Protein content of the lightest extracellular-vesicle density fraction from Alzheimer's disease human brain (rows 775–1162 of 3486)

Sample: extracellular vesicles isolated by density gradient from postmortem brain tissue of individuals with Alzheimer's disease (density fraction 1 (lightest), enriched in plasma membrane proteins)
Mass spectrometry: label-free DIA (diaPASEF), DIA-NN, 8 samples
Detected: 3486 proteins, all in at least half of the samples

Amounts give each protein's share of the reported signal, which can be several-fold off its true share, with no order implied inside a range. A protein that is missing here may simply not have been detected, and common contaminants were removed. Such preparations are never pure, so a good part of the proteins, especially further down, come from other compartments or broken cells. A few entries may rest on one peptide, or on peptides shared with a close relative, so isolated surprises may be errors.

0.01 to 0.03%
Gene	Usual location
AARS1	cytoplasm and nucleus
ACAT1	mitochondrion
ACLY	cytoplasm and cytosol
ACO1	cytoplasm and cytosol
ACP1	cytoplasm
ACP2	lysosome
ACY1	cytoplasm
ADCYAP1R1	cell membrane
ADD3	cytoplasm and cytoskeleton
ADGRL3	cell membrane and postsynaptic cell membrane
ADORA1	cell membrane
AHNAK	nucleus
AIFM1	mitochondrion and cytoplasm
AKAP12	cytoplasm and cell cortex
ALCAM	cell membrane and cell projection
ALDH4A1	mitochondrion
AMER2	cell membrane
ANK3	cytoplasm and cytoskeleton
ANO6	cell membrane
ANP32A	nucleus and cytoplasm
AP1B1	Golgi and cytoplasmic vesicle
AP3D1	cytoplasm and Golgi
APEH	cytoplasm
APMAP	membrane
APOE	secreted and extracellular space
APOH	secreted
APP	cell membrane and membrane
ARF5	Golgi and cytoplasm
ARL6IP5	endoplasmic reticulum and cell membrane
ARPC1A	cytoplasm and cytoskeleton
ARPC3	cytoplasm and cytoskeleton
ASRGL1	cytoplasm
ATP5MG	mitochondrion
ATP6V1F	cytoplasmic vesicle and secretory vesicle
ATP8A2/ATP8A1	membrane and Golgi
BDH2	cytoplasm
BPNT1	
C1QBP	mitochondrion and nucleus
CAB39	cytoplasm
CACNA2D3	membrane
CACNG8	cell membrane and postsynaptic density membrane
CALM1/CALM2/CALM3	cytoplasm and cytoskeleton
CAMK2G	sarcoplasmic reticulum membrane
CAPN2	cytoplasm and cell membrane
CAPNS1	cytoplasm and cell membrane
CCNY	cell membrane and nucleus
CCT3	cytoplasm
CCT8	cytoplasm and cytoskeleton
CDC37	cytoplasm
CDH2	cell membrane and sarcolemma
CHMP4B	cytoplasm and cytosol
CLDN11	cell junction and tight junction
CNR1	cell membrane and membrane raft
COPS3	cytoplasm and nucleus
COPS5	cytoplasm and cytosol
COX4I1	mitochondrion
CPPED1	cytoplasm
CRIP2	
CTNNA2	cell membrane and cytoplasm
CTNNB1	cytoplasm and nucleus
CUL1	
CUL3	nucleus and Golgi
CUTA	
DDB1	cytoplasm and nucleus
DDOST	endoplasmic reticulum
DENR	cytoplasm
DLAT	mitochondrion
DLG1	cell membrane and basolateral cell membrane
DLG4	cell membrane and postsynaptic density
DNM1	cell membrane and membrane
DPP7	lysosome and cytoplasmic vesicle
DSTN	
DYNC1I1	cytoplasm and chromosome
DYNLRB1	cytoplasm and cytoskeleton
EFHD2/EFHD1	membrane raft
EIF3J	cytoplasm
EIF4A1/EIF4A2	cytoplasm and perinuclear region
ENTPD1	membrane and caveola
ENTPD3	cell membrane
EPB41L2	cytoplasm and cytoskeleton
EPDR1	lysosome and secreted
EPHA4	cell membrane and cell projection
EPHX2	cytoplasm and peroxisome
ERLIN2	endoplasmic reticulum
ERP29	endoplasmic reticulum and melanosome
ESAM	cell junction and adherens junction
ETFB	mitochondrion
FAHD2A	mitochondrion
FAHD2B/FAHD2A	mitochondrion
FASN	cytoplasm and melanosome
FCGR1A	cell membrane
FDPS	cytoplasm
FERMT2	cytoplasm and cell cortex
FKBP3	nucleus
FLNC	cytoplasm and membrane
FN3K	
FOLH1/FOLH1B	cell membrane and cytoplasm
FRRS1L	cell membrane and synapse
FZD1	cell membrane
GABARAPL2	cytoplasmic vesicle and autophagosome
GABRB2	postsynaptic cell membrane and cell membrane
GATD3	mitochondrion
GGCT	
GMDS	
GMFB	
GMPR	
GNA11	cell membrane and cytoplasm
GNA13	cell membrane and melanosome
GNB5	membrane
GNG3	cell membrane
GNG4	cell membrane
GPD1	cytoplasm
GPD1L	cytoplasm
GPS1	cytoplasm and nucleus
GRB2	nucleus and cytoplasm
HACD3	endoplasmic reticulum
HADHA	mitochondrion
HAPLN4	secreted and extracellular space
HEBP2	cytoplasm and mitochondrion
HIBADH	mitochondrion
HLA-A	cell membrane and endoplasmic reticulum
HMGB1	nucleus and chromosome
HSP90AB1/HSP90AB3P	cytoplasm and melanosome
HSPA12A	cytoplasm and nucleus
HSPB1	cytoplasm and nucleus
IDH3B	mitochondrion
IDH3G	mitochondrion
IGHG4	secreted and cell membrane
IGSF21	postsynaptic cell membrane
INPP1	
IPO5	cytoplasm and nucleus
ISOC1	
IST1	cytoplasmic vesicle and cytoplasm
ITFG1	secreted and membrane
ITGAM	cell membrane and membrane raft
JAM3	cell membrane and cell junction
KCNAB1	cytoplasm and membrane
KCTD16	presynaptic cell membrane and postsynaptic cell membrane
LAMP5	cell membrane and cytoplasmic vesicle
LCMT1	
LRRC57	membrane
LRRC8A	cell membrane and lysosome
MAG	cell membrane and membrane raft
MAP2	cytoplasm and cytoskeleton
MAT2B	
ME2	mitochondrion
ME3	mitochondrion
MELTF	cell membrane
MGLL	cytoplasm and cytosol
MLC1	membrane and cell membrane
MPST	cytoplasm and mitochondrion
MTCH2	mitochondrion
MTPN	cytoplasm and nucleus
MYO5A	
NAPEPLD	Golgi and early endosome membrane
NCAN	secreted
NDUFA9	mitochondrion
NDUFS1	mitochondrion
NEFM	cytoplasm and cytoskeleton
NIPSNAP3A	cytoplasm and cytosol
NIPSNAP3B	
NPC1	late endosome membrane and lysosome
NQO1	cytoplasm and cytosol
NTRK2	cell membrane and endosome membrane
NUDC	cytoplasm and cytoskeleton
NUDT3	cytoplasm and nucleus
OLA1	cytoplasm and nucleus
P2RY12	cell membrane
PALS2	membrane
PCBP3/PCBP1/PCBP2	cytoplasm
PCDH1	cell junction and cell membrane
PCYT2	
PDHA1	mitochondrion
PEAK1	cytoplasm and cytoskeleton
PEPD	
PFKP	cytoplasm
PGK2	cytoplasm
PIP4K2A/PIP4K2B	cell membrane and nucleus
PITPNB	Golgi and endoplasmic reticulum
PLCD1	
PLPBP	
PLSCR3	mitochondrion and nucleus
PLXNB2	cell membrane
PNP	cytoplasm
PPIB	virion and endoplasmic reticulum
PPM1H	nucleus and cytoplasm
PPP5C	nucleus and cytoplasm
PREP	cytoplasm
PRKACB	cytoplasm and cell membrane
PRKAR1A	cell membrane
PRKAR2A/PRKAR2B	cytoplasm and cell membrane
PRKAR2B	cytoplasm and cell membrane
PRKCSH	endoplasmic reticulum
PSMA4	cytoplasm and nucleus
PSMA5	cytoplasm and nucleus
PSMB6	cytoplasm and nucleus
PSMD6	
PTPA	cytoplasm and nucleus
PTPN11	cytoplasm and nucleus
RAB27B	membrane and late endosome
RAB3D	cell membrane
RAB4A/RAB4B	membrane and cytoplasm
RAP1GDS1	cytoplasm and cytosol
RASAL1	
REEP5	endoplasmic reticulum and sarcoplasmic reticulum membrane
RFTN2	cell membrane
RNH1	cytoplasm and nucleus
RPL7	cytoplasm
RPS18	cytoplasm
RTN4	endoplasmic reticulum and cell membrane
SARS1	cytoplasm and nucleus
SCAI	membrane and nucleus
SCAMP5	cell membrane and Golgi
SCN1A/SCN2A/SCN8A	cell membrane
SCN1B	cell membrane and perikaryon
SCN2A	cell membrane
SFXN1	mitochondrion
SH3GL3	cytoplasm and early endosome membrane
SLC14A1	cell membrane and basolateral cell membrane
SLC2A5	apical cell membrane and cell membrane
SLC6A7	synaptic cell membrane
SLC7A10	cell membrane
SLC7A14	lysosome
SLC8A1	cell membrane
SLC9A1	cell membrane and basolateral cell membrane
SPARC	secreted and extracellular space
SPTB/SPTBN1	cytoplasm and cytoskeleton
SSBP1	mitochondrion
STMN2	cytoplasm and perinuclear region
STUM	membrane
STX12	endosome membrane and Golgi
STX7	early endosome membrane
SULT4A1	cytoplasm
SYNJ1	cytoplasm and perinuclear region
SYT3	cell membrane and cytoplasmic vesicle
TAGLN	cytoplasm
TAGLN2	
TFG	endoplasmic reticulum
THOP1	cytoplasm
TKFC	
TOLLIP	cytoplasm and endosome
TPBG	cell membrane
TPM4	cytoplasm and cytoskeleton
TRIM2	cytoplasm
TSN	cytoplasm and nucleus
TST	mitochondrion
TTYH3	cell membrane
TXNDC17	cytoplasm
UBE2K	cytoplasm
UQCRC1	mitochondrion
UQCRFS1	mitochondrion
VPS29	cytoplasm and membrane
VPS35	cytoplasm and membrane
WBP2	cytoplasm and nucleus
WDR7	
WFS1	endoplasmic reticulum and cytoplasmic vesicle
WIPI2	preautophagosomal structure membrane
YES1	cell membrane and cytoplasm
YKT6	cytoplasm and cytosol

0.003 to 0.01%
Gene name	Usual location
ABHD10	mitochondrion
ADAM23	cell membrane and secreted
ADD2	cytoplasm and cytoskeleton
ADSS2	cytoplasm and mitochondrion
AGL	cytoplasm
AP1M1	Golgi and cytoplasmic vesicle
ARRB1	cytoplasm and nucleus
ASPA	cytoplasm and nucleus
ATP12A	apical cell membrane
ATP5PB	mitochondrion
ATP6AP2	endoplasmic reticulum and lysosome
BACE1	cell membrane and Golgi
BBOX1	cytoplasm
CAB39L	
CACYBP	nucleus and cytoplasm
CAMK2B/CAMK2G/CAMK2D	cytoplasm and cytoskeleton
CARS1	cytoplasm
CASK	nucleus and cytoplasm
CLTA	cytoplasmic vesicle membrane and membrane
COPS4	cytoplasm and nucleus
CORO1A	cytoplasm and cytoskeleton
CSPG5	cell membrane and synaptic cell membrane
CUL5	nucleus
CYRIA/CYRIB	membrane
DAAM1	cytoplasm and cytoskeleton
DHRS7	endoplasmic reticulum
DLG2	cell membrane and postsynaptic density
DNAJC6	cytoplasmic vesicle and clathrin-coated vesicle
DNM1L	cytoplasm and cytosol
DPP3	cytoplasm and cytosol
ECH1	mitochondrion and peroxisome
EEF1B2	
EHD1/EHD3	recycling endosome membrane and early endosome membrane
EIF4A2	
ENPP4	cell membrane
ERO1A	endoplasmic reticulum and Golgi
ETFRF1	mitochondrion
FGA	secreted
FKBP2	endoplasmic reticulum
FKBP4	cytoplasm and cytosol
FN3KRP	
GAA	lysosome
GABRA5	postsynaptic cell membrane and cell membrane
GBA2	endoplasmic reticulum and Golgi
GLRX	cytoplasm
GNG2	cell membrane
GRM7	cell membrane
HEXB	lysosome and cytoplasmic vesicle
HIBCH	mitochondrion
HLA-F	cell membrane and early endosome membrane
HNMT	cytoplasm
HSD17B12	endoplasmic reticulum
ICAM5	membrane
IGHA1	secreted and cell membrane
IGSF1	membrane and secreted
ITGA1	membrane
ITGAX	membrane
KGD4	mitochondrion
LLGL1	early endosome membrane and Golgi
LYPLA1	cytoplasm and cell membrane
MACF1	cytoplasm and cytoskeleton
MICAL3	cytoplasm and cell cortex
MPC2	mitochondrion
MYL6B/MYL6	
NAGK	
NARS1	cytoplasm
NCEH1	cell membrane and microsome
NDUFA8	mitochondrion
NDUFS3	mitochondrion
NDUFV1	mitochondrion
NIT2	cytoplasm
NPC2	secreted and endoplasmic reticulum
NPTX1	secreted and cytoplasmic vesicle
NRGN	
NT5C2	cytoplasm and cytosol
OGDH	mitochondrion and nucleus
OXCT1	mitochondrion
PAK2	cytoplasm and nucleus
PAM	cytoplasmic vesicle and secretory vesicle membrane
PBLD	
PCCB	mitochondrion
PCYOX1L	secreted
PDXK	cytoplasm and cytosol
PECAM1	cell membrane and membrane raft
PFAS	cytoplasm
PHB2	mitochondrion and cytoplasm
PLD3	endoplasmic reticulum and lysosome
PLS3	cytoplasm
PLXNA4/PLXNA1	cell membrane
PLXNB1	cell membrane and secreted
PPIF	mitochondrion
PPP1CB	cytoplasm and nucleus
PRPS1	
PSMA3	cytoplasm and nucleus
PSMD2	
PSME2	
PTGES3	cytoplasm
PTPRC	cell membrane and membrane raft
RBP1	cytoplasm and lipid droplet
RCN1	endoplasmic reticulum
RGS17	membrane and synapse
RNF17	cytoplasm and nucleus
RP2	cell membrane and cell projection
RPH3A	cytoplasmic vesicle and secretory vesicle
RPN1	endoplasmic reticulum and melanosome
RTCB	nucleus and cytoplasm
S1PR1	cell membrane and endosome
SAMM50	mitochondrion and cytoplasm
SCCPDH	
SEPTIN4	cytoplasm and cell projection
SERPINA3	secreted
SETSIP/SET	cytoplasm and nucleus
SGIP1	membrane and clathrin-coated pit
SH3BGRL2	nucleus
SLC30A3	cytoplasmic vesicle and secretory vesicle
SLC32A1	cytoplasmic vesicle membrane and presynapse
SLC38A3	cell membrane and basolateral cell membrane
SNAP23	cell membrane and synapse
SNRPE	cytoplasm and cytosol
SORT1	Golgi and endosome membrane
SRP14	cytoplasm
TCP1	cytoplasm and cytosol
TMED10	endoplasmic reticulum and Golgi
TMED7	endoplasmic reticulum and Golgi
TMX1	endoplasmic reticulum and mitochondrion
UTRN	postsynaptic cell membrane and cytoplasm
VCL	cell membrane and cell junction
YARS1	cytoplasm and nucleus
ZMPSTE24	endoplasmic reticulum and nucleus